## PG 36:0

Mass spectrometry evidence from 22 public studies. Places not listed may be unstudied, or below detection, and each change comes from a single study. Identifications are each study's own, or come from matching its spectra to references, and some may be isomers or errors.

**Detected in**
blood plasma (Homo sapiens): 5 studies
sciatic nerve (Mus musculus): 3 studies
retina (Mus musculus): 2 studies
eggs (Aedes albopictus): 1 study
white adipose tissue (Homo sapiens): 1 study
Huh-7 Lok cells (Homo sapiens): 1 study
blood serum (Homo sapiens): 1 study
vitreous humor (Homo sapiens): 1 study
subcutaneous adipose tissue (Homo sapiens): 1 study
GSC 8-11 cells (Homo sapiens): 1 study
pancreatic cyst fluid (Homo sapiens): 1 study
skeletal muscle (Homo sapiens): 1 study
muscle (Homo sapiens): 1 study
umbilical cord blood plasma (Homo sapiens): 1 study
cord blood plasma (Homo sapiens): 1 study
kidney (Mus musculus): 1 study
blood plasma (Mus musculus): 1 study
dorsal root ganglion (Mus musculus): 1 study
skeletal muscle (Mus musculus): 1 study
entorhinal cortex (Mus musculus): 1 study
primary visual cortex (Mus musculus): 1 study
Neuro2A cells (Mus musculus): 1 study
cultured cells (Sinorhizobium meliloti): 1 study

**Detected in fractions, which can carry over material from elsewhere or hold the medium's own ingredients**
gastrocnemius muscle, mitochondria (Rattus norvegicus): 1 study